== Transmembrane protein 205 (TMEM205), Bos taurus ==

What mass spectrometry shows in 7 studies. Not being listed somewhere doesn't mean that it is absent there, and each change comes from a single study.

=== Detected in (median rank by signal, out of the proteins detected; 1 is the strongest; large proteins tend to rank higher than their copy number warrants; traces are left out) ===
• 4-6 cell embryo; #650 of 1600 (1 study)
• 8-12 cell embryo; #670 of 1600 (1 study)
• embryo; #710 of 1700 (1 study)
• sperm; #920 of 1700 (3 studies, 760 to 1100)
• kidney; #2500 of 5200 (1 study)
• testis; #2800 of 4400 (1 study)

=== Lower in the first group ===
• pools of 4 in vivo-developed embryos from Holstein donor cows; blastocyst vs 8-12 cell stage: quantified only in 8-12 cell (n=4)